# Protein composition of Chinese tree shrew (Tupaia chinensis) lung tissue [1-323 of 2584]

Lung tissue was taken from adult Chinese tree shrews that received either intranasal PBS or intranasal bacterial lipopolysaccharide (LPS). LPS is a component of the Gram-negative bacterial outer membrane, and it triggers severe inflammatory lung injury resembling acute respiratory distress syndrome (ARDS). This page pools control and LPS-treated animals to describe what whole lung contains. Tree shrews are small mammals closer to primates than rodents are, and they are used as an alternative animal model.

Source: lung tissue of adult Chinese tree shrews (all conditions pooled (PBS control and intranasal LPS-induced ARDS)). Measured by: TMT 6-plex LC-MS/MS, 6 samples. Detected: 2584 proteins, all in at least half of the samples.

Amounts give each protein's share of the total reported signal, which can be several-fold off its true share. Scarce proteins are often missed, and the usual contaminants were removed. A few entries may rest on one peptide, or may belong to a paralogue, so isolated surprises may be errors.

| gene | protein name | share (%) |
| --- | --- | --- |
| TREES_T100019247 | Serum albumin | 1.6 |
| TREES_T100003617 | Filamin-A | 1.2 |
| TREES_T100018428 | Myosin-11 | 1 |
| TREES_T100004279 | Spectrin alpha chain, brain | 0.96 |
| TREES_T100001998 | Spectrin beta chain | 0.86 |
| TREES_T100020049 | Vinculin | 0.79 |
| TREES_T100021367 | Actin, cytoplasmic 1 | 0.77 |
| TREES_T100016041 | Plectin | 0.72 |
| TREES_T100010552 | Talin-1 | 0.68 |
| TREES_T100005453 | Hemoglobin subunit beta | 0.58 |
| TREES_T100002026 | Moesin | 0.57 |
| TREES_T100010903 | Myosin-10 | 0.55 |
| TREES_T100020704 | Collagen alpha-3(VI) chain | 0.55 |
| TREES_T100008070 | Histone H4 | 0.52 |
| TREES_T100000953 | Microtubule-actin cross-linking factor 1, isoforms 1/2/3/5 | 0.52 |
| TREES_T100015224 | Myosin-14 | 0.49 |
| TREES_T100003251 | Myosin-9 | 0.47 |
| TREES_T100020902 | Neuroblast differentiation-associated protein AHNAK | 0.42 |
| TREES_T100020116 | Complement C3 | 0.41 |
| TREES_T100019039 | Serotransferrin | 0.41 |
| TREES_T100015109 | Clathrin heavy chain 1 | 0.4 |
| TREES_T100006876 | Alpha-actinin-4 | 0.4 |
| TREES_T100008817 | Basement membrane-specific heparan sulfate proteoglycan core protein | 0.39 |
| TREES_T100017710 | Heat shock cognate 71 kDa protein | 0.39 |
| TREES_T100018701 | Ras GTPase-activating-like protein IQGAP1 | 0.39 |
| TREES_T100000218 | Annexin | 0.39 |
| TREES_T100002542 | Endoplasmin | 0.37 |
| TREES_T100010259 | Filamin-B | 0.37 |
| TREES_T100016132 | Prelamin-A/C | 0.37 |
| TREES_T100001940 | Collagen alpha-5(VI) chain | 0.37 |
| TREES_T100009358 | 78 kDa glucose-regulated protein | 0.35 |
| TREES_T100003518 | Protein disulfide-isomerase A3 | 0.33 |
| TREES_T100003481 | Sodium/potassium-transporting ATPase subunit alpha | 0.32 |
| TREES_T100008893 | Alpha-enolase | 0.31 |
| TREES_T100001160 | Hemoglobin subunit alpha | 0.3 |
| TREES_T100010796 | Dihydropyrimidinase-related protein 2 | 0.28 |
| TREES_T100007662 | Heat shock protein HSP 90-beta | 0.27 |
| TREES_T100011048 | Alpha-actinin-1 | 0.27 |
| TREES_T100005837 | Alpha-1-antitrypsin | 0.26 |
| TREES_T100018937 | Pyruvate kinase | 0.26 |
| TREES_T100010302 | Transketolase | 0.25 |
| TREES_T100009862 | Gelsolin | 0.25 |
| TREES_T100001931 | Fibronectin | 0.25 |
| TREES_T100021137 | Plastin-2 | 0.24 |
| TREES_T100004408 | Keratin, type I cytoskeletal 19 | 0.24 |
| TREES_T100008575 | Protein-glutamine gamma-glutamyltransferase 2 | 0.24 |
| TREES_T100007390 | Protein disulfide-isomerase | 0.24 |
| TREES_T100000521 | Fructose-bisphosphate aldolase | 0.24 |
| TREES_T100000178 | Tropomyosin alpha-1 chain | 0.24 |
| TREES_T100015453 | Elongation factor 1-alpha | 0.24 |
| TREES_T100018996 | Myosin-Ic | 0.24 |
| TREES_T100017764 | Annexin | 0.23 |
| TREES_T100018846 | Alpha-2-macroglobulin | 0.23 |
| TREES_T100008090 | Collagen alpha-2(VI) chain | 0.23 |
| POR | NADPH--cytochrome P450 reductase | 0.23 |
| TREES_T100009017 | Calcium-transporting ATPase | 0.22 |
| TREES_T100020068 | Lactotransferrin | 0.22 |
| TREES_T100001253 | Keratin, type II cytoskeletal 7 | 0.22 |
| TREES_T100014246 | Laminin subunit alpha-5 | 0.22 |
| TREES_T100002897 | Carboxylesterase 5A | 0.22 |
| TREES_T100012698 | Glutathione S-transferase P | 0.21 |
| TREES_T100014391 | Vimentin | 0.21 |
| TREES_T100014487 | Annexin | 0.21 |
| TREES_T100018142 | Adenylyl cyclase-associated protein | 0.21 |
| TREES_T100008291 | von Willebrand factor | 0.21 |
| TREES_T100002692 | ATP synthase subunit alpha | 0.21 |
| TREES_T100004833 | Fibrinogen alpha chain | 0.21 |
| TREES_T100018515 | Phosphoglycerate kinase | 0.2 |
| TREES_T100005931 | Desmin | 0.2 |
| TREES_T100001789 | Dihydroorotate dehydrogenase (Quinone), mitochondrial | 0.2 |
| TREES_T100001368 | Isocitrate dehydrogenase | 0.2 |
| TREES_T100007956 | Ubiquitin-like modifier-activating enzyme 1 | 0.2 |
| TREES_T100021955 | Protein S100-A8 | 0.2 |
| TREES_T100008714 | 6-phosphogluconate dehydrogenase, decarboxylating | 0.2 |
| TREES_T100001203 | Calreticulin | 0.2 |
| TREES_T100016619 | EH domain-containing protein 2 | 0.19 |
| TREES_T100016848 | Histone H2A | 0.19 |
| TREES_T100017828 | Heat shock 70 kDa protein 1 | 0.19 |
| TREES_T100007883 | Integrin beta | 0.19 |
| TREES_T100009421 | Spectrin alpha chain, erythrocyte | 0.19 |
| TREES_T100000516 | Major vault protein | 0.19 |
| TREES_T100013429 | 14-3-3 protein zeta/delta | 0.19 |
| TREES_T100013627 | Putative G-protein coupled receptor 113 | 0.19 |
| TREES_T100015816 | ATP-dependent RNA helicase A | 0.18 |
| TREES_T100015211 | Aldehyde dehydrogenase family 16 member A1 | 0.18 |
| TREES_T100006806 | Putative heat shock protein HSP 90-beta-3 | 0.18 |
| TREES_T100015482 | Calcium-activated chloride channel regulator 1 | 0.18 |
| TREES_T100015045 | Annexin | 0.18 |
| TREES_T100011345 | Catenin alpha-1 | 0.18 |
| TREES_T100002766 | Angiotensin-converting enzyme | 0.18 |
| TREES_T100008509 | 40S ribosomal protein S3 | 0.18 |
| TREES_T100006343 | Lamin-B1 | 0.17 |
| TREES_T100012047 | 60S ribosomal protein L3 | 0.17 |
| TREES_T100018047 | Olfactory receptor 52D1 | 0.17 |
| TREES_T100013530 | Hemopexin | 0.17 |
| TREES_T100021353 | Destrin | 0.17 |
| TREES_T100003734 | Protein disulfide-isomerase A4 | 0.17 |
| TREES_T100014016 | Glutathione S-transferase Mu 2 | 0.17 |
| TREES_T100017144 | Nucleoside diphosphate kinase | 0.17 |
| TREES_T100021968 | Caveolin-1 | 0.17 |
| TREES_T100004830 | Fibrinogen beta chain | 0.17 |
| TREES_T100013668 | ADP/ATP translocase 3 | 0.17 |
| TREES_T100012117 | Ezrin | 0.17 |
| TREES_T100017834 | Complement C4-A | 0.17 |
| TREES_T100000100 | Desmoplakin | 0.17 |
| TREES_T100004388 | Polymerase I and transcript release factor | 0.17 |
| TREES_T100006405 | Tropomyosin alpha-1 chain | 0.17 |
| TREES_T100002202 | Agrin | 0.17 |
| TREES_T100004607 | Laminin subunit beta-1 | 0.17 |
| TREES_T100019141 | Keratin, type II cytoskeletal 8 | 0.17 |
| TREES_T100019224 | Vitamin D-binding protein | 0.17 |
| TREES_T100004179 | Peroxiredoxin-1 | 0.17 |
| TREES_T100010565 | Transitional endoplasmic reticulum ATPase | 0.16 |
| TREES_T100018922 | Voltage-dependent anion-selective channel protein 1 | 0.16 |
| TREES_T100009741 | Flavin-containing monooxygenase | 0.16 |
| TREES_T100003912 | Nidogen-1 | 0.16 |
| TREES_T100010467 | Protein disulfide-isomerase A6 | 0.16 |
| TREES_T100006459 | Myoferlin | 0.16 |
| TREES_T100019465 | Cytochrome b-c1 complex subunit 2, mitochondrial | 0.16 |
| NAT10 | RNA cytidine acetyltransferase | 0.16 |
| TREES_T100017832 | Complement factor B | 0.16 |
| TREES_T100000068 | Periplakin | 0.16 |
| TREES_T100019082 | Nucleolin | 0.16 |
| TREES_T100015945 | Hexokinase-1 | 0.15 |
| TREES_T100005939 | Tubulin alpha chain | 0.15 |
| TREES_T100011506 | Basal cell adhesion molecule | 0.15 |
| TREES_T100018264 | Anion exchange protein | 0.15 |
| TREES_T100008034 | Histone H3 | 0.15 |
| TREES_T100006945 | Myosin light chain 6B | 0.15 |
| TREES_T100013411 | von Willebrand factor A domain-containing protein 5A | 0.15 |
| TREES_T100011333 | Stress-70 protein, mitochondrial | 0.15 |
| TREES_T100004081 | Eukaryotic initiation factor 4A-I | 0.15 |
| TREES_T100009238 | Decorin | 0.15 |
| TREES_T100000466 | Integrin alpha-M | 0.15 |
| TREES_T100021121 | Utrophin | 0.15 |
| TREES_T100018845 | Pregnancy zone protein | 0.15 |
| TREES_T100004702 | Transaldolase | 0.15 |
| TREES_T100002416 | Laminin subunit beta-2 | 0.14 |
| TREES_T100009290 | Catenin beta-1 | 0.14 |
| TREES_T100004706 | AP-2 complex subunit alpha | 0.14 |
| TREES_T100003705 | Programmed cell death 6-interacting protein | 0.14 |
| TREES_T100001912 | G-protein coupled bile acid receptor 1 | 0.14 |
| TREES_T100015292 | Leukocyte elastase inhibitor | 0.14 |
| TREES_T100008264 | Triosephosphate isomerase | 0.14 |
| TREES_T100007712 | Annexin | 0.14 |
| TREES_T100013938 | Glutamate dehydrogenase 1, mitochondrial | 0.14 |
| TREES_T100015127 | Myeloperoxidase | 0.14 |
| TREES_T100021276 | Selenium-binding protein 1 | 0.14 |
| TREES_T100021263 | T-complex protein 1 subunit theta | 0.14 |
| TREES_T100004858 | Glucose-6-phosphate isomerase | 0.14 |
| TREES_T100013204 | Radixin | 0.14 |
| TREES_T100011742 | 40S ribosomal protein S2 | 0.14 |
| TREES_T100020788 | Malate dehydrogenase, mitochondrial | 0.14 |
| TREES_T100006542 | Myosin-Ib | 0.14 |
| TREES_T100002981 | Apolipoprotein A-I | 0.14 |
| TREES_T100017778 | Advanced glycosylation end product-specific receptor | 0.14 |
| TREES_T100016955 | Aldehyde dehydrogenase, mitochondrial | 0.14 |
| TREES_T100002669 | Laminin subunit gamma-1 | 0.14 |
| TREES_T100016847 | Histone H2B | 0.14 |
| TREES_T100004832 | Fibrinogen gamma chain | 0.13 |
| TREES_T100008418 | Nuclear mitotic apparatus protein 1 | 0.13 |
| TREES_T100004371 | L-lactate dehydrogenase | 0.13 |
| TREES_T100009123 | Alcohol dehydrogenase E chain | 0.13 |
| TREES_T100007379 | Fatty acid synthase | 0.13 |
| TREES_T100021919 | Protein S100-A9 | 0.13 |
| TREES_T100020777 | 14-3-3 protein gamma | 0.13 |
| TREES_T100002877 | Aspartate aminotransferase | 0.13 |
| TREES_T100021399 | Ribosome-binding protein 1 | 0.13 |
| TREES_T100012006 | Aconitate hydratase, mitochondrial | 0.13 |
| TREES_T100006659 | Annexin | 0.13 |
| TREES_T100008607 | Adenosylhomocysteinase | 0.13 |
| TREES_T100007969 | Transgelin | 0.13 |
| TREES_T100022053 | Kininogen-1 | 0.13 |
| TREES_T100015018 | 60 kDa heat shock protein, mitochondrial | 0.13 |
| TREES_T100000204 | Peptidyl-prolyl cis-trans isomerase | 0.13 |
| TREES_T100009030 | Non-specific lipid-transfer protein | 0.13 |
| TREES_T100000523 | Coronin | 0.13 |
| TREES_T100011986 | Rab GDP dissociation inhibitor | 0.13 |
| TREES_T100016408 | 60S ribosomal protein L7a | 0.12 |
| TREES_T100008387 | Cathepsin D | 0.12 |
| TREES_T100002828 | Platelet endothelial cell adhesion molecule | 0.12 |
| TREES_T100005493 | AP complex subunit beta | 0.12 |
| TREES_T100002362 | Cytoskeleton-associated protein 4 | 0.12 |
| TREES_T100012058 | Superoxide dismutase | 0.12 |
| TREES_T100019606 | Amine oxidase | 0.12 |
| TREES_T100010305 | Inter-alpha-trypsin inhibitor heavy chain H4 | 0.12 |
| TREES_T100011564 | L-lactate dehydrogenase | 0.12 |
| TREES_T100008566 | 60S ribosomal protein L7 | 0.12 |
| TREES_T100009979 | Transmembrane protein 2 | 0.12 |
| TREES_T100004051 | Profilin | 0.12 |
| TREES_T100002264 | NAD(P) transhydrogenase, mitochondrial | 0.12 |
| TREES_T100018123 | Heat shock 70 kDa protein 12B | 0.12 |
| TREES_T100018521 | Amine oxidase | 0.12 |
| TREES_T100019138 | Keratin, type I cytoskeletal 18 | 0.12 |
| TREES_T100018891 | Peptidyl-prolyl cis-trans isomerase | 0.12 |
| TREES_T100006471 | Actin, aortic smooth muscle | 0.12 |
| TREES_T100009825 | Ceruloplasmin | 0.11 |
| TREES_T100002526 | Phosphate carrier protein, mitochondrial | 0.11 |
| TREES_T100018714 | Aminopeptidase | 0.11 |
| TREES_T100020064 | Proactivator polypeptide | 0.11 |
| TREES_T100009179 | Myosin light chain kinase, smooth muscle | 0.11 |
| TREES_T100009223 | Leukotriene A-4 hydrolase | 0.11 |
| TREES_T100005129 | Aldose reductase | 0.11 |
| TREES_T100005564 | Sushi domain-containing protein 2 | 0.11 |
| TREES_T100021232 | MICOS complex subunit MIC60 | 0.11 |
| TREES_T100014609 | Filamin-C | 0.11 |
| TREES_T100008510 | Serpin H1 | 0.11 |
| TREES_T100004991 | Spectrin beta chain | 0.11 |
| TREES_T100006681 | T-complex protein 1 subunit eta | 0.11 |
| TREES_T100019382 | Stress-induced-phosphoprotein 1 | 0.11 |
| TREES_T100011589 | Proteasome endopeptidase complex | 0.11 |
| TREES_T100001725 | Coactosin-like protein | 0.11 |
| TREES_T100007534 | RUN and FYVE domain-containing protein 1 | 0.11 |
| TREES_T100005284 | Integrin alpha-1 | 0.11 |
| TREES_T100013452 | Fermitin family like protein 2 | 0.11 |
| TREES_T100009308 | Tubulin polymerization-promoting protein family member 3 | 0.11 |
| TREES_T100002029 | Retinol dehydrogenase 8 | 0.11 |
| TREES_T100006543 | Serum deprivation-response protein | 0.11 |
| TREES_T100018337 | Prolow-density lipoprotein receptor-related protein 1 | 0.11 |
| TREES_T100019180 | Voltage-dependent anion-selective channel protein 3 | 0.11 |
| TREES_T100014498 | Dolichyl-diphosphooligosaccharide--protein glycosyltransferase subunit 1 | 0.11 |
| TREES_T100012436 | Four and a half LIM domains protein 1 | 0.1 |
| TREES_T100006797 | Laminin subunit alpha-3 | 0.1 |
| TREES_T100017433 | Glucose-6-phosphate 1-dehydrogenase | 0.1 |
| TREES_T100021936 | Tropomyosin alpha-3 chain | 0.1 |
| TREES_T100018918 | Core histone macro-H2A.1 | 0.1 |
| TREES_T100007465 | ATP synthase subunit d, mitochondrial | 0.099 |
| TREES_T100004602 | Dihydrolipoyl dehydrogenase, mitochondrial | 0.099 |
| TREES_T100022052 | Histidine-rich glycoprotein | 0.099 |
| TREES_T100005705 | 60S ribosomal protein L34 | 0.098 |
| TREES_T100003660 | Rho GDP-dissociation inhibitor 2 | 0.098 |
| TREES_T100018712 | Isocitrate dehydrogenase | 0.097 |
| TREES_T100002853 | Dihydropyrimidinase-related protein 3 | 0.096 |
| TREES_T100010183 | Carbonic anhydrase 3 | 0.096 |
| TREES_T100001647 | Cytochrome c oxidase subunit 4 isoform 1, mitochondrial | 0.096 |
| TREES_T100013317 | UDP-glucose:glycoprotein glucosyltransferase 1 | 0.096 |
| TREES_T100003271 | Epoxide hydrolase 1 | 0.095 |
| TREES_T100005733 | WD repeat-containing protein 1 | 0.095 |
| TREES_T100019992 | EH domain-containing protein 3 | 0.095 |
| TREES_T100013230 | Acetyl-CoA acetyltransferase, mitochondrial | 0.095 |
| TREES_T100008761 | Protein-arginine deiminase type-4 | 0.094 |
| TREES_T100004399 | ATP-citrate synthase | 0.094 |
| TREES_T100008792 | Cell division control protein 42 like protein | 0.094 |
| TREES_T100020755 | Guanine nucleotide-binding protein G(I)/G(S)/G(T) subunit beta-2 | 0.094 |
| TREES_T100017795 | Chloride intracellular channel protein | 0.093 |
| TREES_T100004068 | Very long-chain specific acyl-CoA dehydrogenase, mitochondrial | 0.093 |
| TREES_T100012730 | Coronin | 0.092 |
| TREES_T100002668 | Laminin subunit gamma-1 | 0.092 |
| TREES_T100018844 | Alpha-2-macroglobulin | 0.092 |
| TREES_T100018992 | Pre-mRNA-processing-splicing factor 8 | 0.092 |
| TREES_T100011240 | Pulmonary surfactant-associated protein B | 0.092 |
| TREES_T100011298 | Ras-related protein Rab-1A | 0.092 |
| TREES_T100018997 | 14-3-3 protein epsilon | 0.091 |
| TREES_T100012551 | Collagen alpha-1(VI) chain | 0.091 |
| TREES_T100021956 | Protein S100 | 0.09 |
| TREES_T100013976 | Glutathione S-transferase | 0.09 |
| TREES_T100018133 | Ig gamma-3 chain C | 0.089 |
| TREES_T100018312 | Coiled-coil domain-containing protein 19, mitochondrial | 0.089 |
| TREES_T100007037 | Aldehyde dehydrogenase family 1 member L1 | 0.089 |
| TREES_T100007569 | Guanine nucleotide-binding protein subunit beta-2-like 1 | 0.089 |
| SUCLA2 | Succinate--CoA ligase | 0.089 |
| TREES_T100020901 | Elongation factor 1-gamma | 0.089 |
| TREES_T100014030 | Protein kinase C and casein kinase substrate in neurons protein 2 | 0.088 |
| TREES_T100002039 | Interleukin enhancer-binding factor 3 | 0.088 |
| TREES_T100018306 | Coatomer subunit alpha | 0.088 |
| TREES_T100000261 | Elongation factor 1-beta | 0.087 |
| TREES_T100017154 | Carbonic anhydrase 1 | 0.087 |
| TREES_T100008144 | Alpha-1,4 glucan phosphorylase | 0.086 |
| TREES_T100018889 | 2-oxoglutarate dehydrogenase, mitochondrial | 0.086 |
| TREES_T100018783 | NADH dehydrogenase [ubiquinone] 1 alpha subcomplex subunit 4 | 0.086 |
| TREES_T100018653 | Coronin | 0.086 |
| TREES_T100018210 | Argininosuccinate synthase | 0.085 |
| TREES_T100003466 | Dipeptidyl peptidase 4 | 0.085 |
| TREES_T100008257 | Glyceraldehyde-3-phosphate dehydrogenase | 0.085 |
| TREES_T100002296 | Ferritin | 0.085 |
| RPS3A | 40S ribosomal protein S3a | 0.085 |
| AARS | Alanyl-tRNA synthetase, cytoplasmic | 0.085 |
| TREES_T100014679 | Ubiquitin-60S ribosomal protein L40 | 0.085 |
| TREES_T100015491 | Sorcin | 0.084 |
| TREES_T100009530 | Fatty acid-binding protein, epidermal | 0.084 |
| TREES_T100019595 | Synaptic vesicle membrane protein VAT-1 like protein | 0.083 |
| TREES_T100011636 | Estradiol 17-beta-dehydrogenase 11 | 0.083 |
| TREES_T100017176 | Periostin | 0.083 |
| TREES_T100013099 | T-complex protein 1 subunit beta | 0.083 |
| TREES_T100015098 | Eosinophil peroxidase | 0.083 |
| TREES_T100019495 | ATP synthase subunit O, mitochondrial | 0.082 |
| TREES_T100003594 | 60S ribosomal protein L23a | 0.081 |
| TREES_T100008836 | F-actin-capping protein subunit beta | 0.081 |
| TREES_T100016565 | Structural maintenance of chromosomes protein | 0.081 |
| TREES_T100004317 | Niban-like protein 1 | 0.081 |
| TREES_T100012699 | Glutathione S-transferase P | 0.08 |
| TREES_T100021588 | Complement factor H | 0.08 |
| TREES_T100009239 | Lumican | 0.08 |
| TREES_T100015381 | Integrin alpha-3 | 0.079 |
| TREES_T100003526 | Dynamin-like 120 kDa protein, mitochondrial | 0.079 |
| TREES_T100018907 | Heat shock 70 kDa protein 4 | 0.079 |
| TREES_T100008696 | 60S ribosomal protein L5 | 0.079 |
| TREES_T100008561 | Prostacyclin synthase | 0.079 |
| TREES_T100005547 | Ig lambda chain C | 0.079 |
| TREES_T100007836 | Cysteine and glycine-rich protein 1 | 0.079 |
| TREES_T100019746 | Calmodulin | 0.079 |
| TREES_T100005885 | U5 small nuclear ribonucleoprotein 200 kDa helicase | 0.078 |
| TREES_T100013276 | Hypoxia up-regulated protein 1 | 0.078 |
| TREES_T100003423 | Prolargin | 0.078 |
| TREES_T100014507 | Ras-related protein Rab-7a | 0.078 |
| TREES_T100020894 | Heterogeneous nuclear ribonucleoprotein U-like protein 2 | 0.078 |
| TREES_T100004588 | AP-2 complex subunit mu-1 | 0.078 |
| TREES_T100016656 | Isocitrate dehydrogenase | 0.078 |
| TREES_T100005809 | Cytochrome P450 4B1 | 0.078 |
| TREES_T100016990 | AP complex subunit beta | 0.078 |
| TREES_T100003445 | 6-phosphofructo-2-kinase/fructose-2, 6-biphosphatase 2 | 0.078 |
| TREES_T100014607 | Calumenin | 0.077 |
| TREES_T100018669 | 60S acidic ribosomal protein P0 | 0.077 |
| TREES_T100006942 | Proliferation-associated protein 2G4 | 0.077 |
| TREES_T100011236 | 60S ribosomal protein L6 | 0.077 |
| TREES_T100000187 | Phosphoglycerate mutase | 0.077 |
| TREES_T100019404 | Calpain-1 catalytic subunit | 0.076 |
| TREES_T100001433 | Heterogeneous nuclear ribonucleoprotein Q | 0.076 |
| TREES_T100008593 | Copine-1 | 0.076 |
| TREES_T100005338 | Macrophage-capping protein | 0.075 |
| TREES_T100011265 | Histone H1.0 | 0.075 |
| TREES_T100014395 | Macrophage mannose receptor 1 | 0.075 |
| TREES_T100002223 | Peptidyl-prolyl cis-trans isomerase D | 0.074 |

Cytoskeletal and adhesion proteins (filamins, spectrins, vinculin, talin, plectin, non-muscle myosins) rank near the top, together with smooth-muscle myosin-11, the basement-membrane proteoglycan perlecan and the microfibrillar collagen VI, consistent with a tissue rich in airway and vascular smooth muscle and thin alveolar walls. Serum albumin, hemoglobin chains, serotransferrin, complement C3 and alpha-1-antitrypsin reflect the large blood content of lung. Because summed reporter intensities favour proteins that yield many peptides, very large proteins may rank higher than their molar abundance.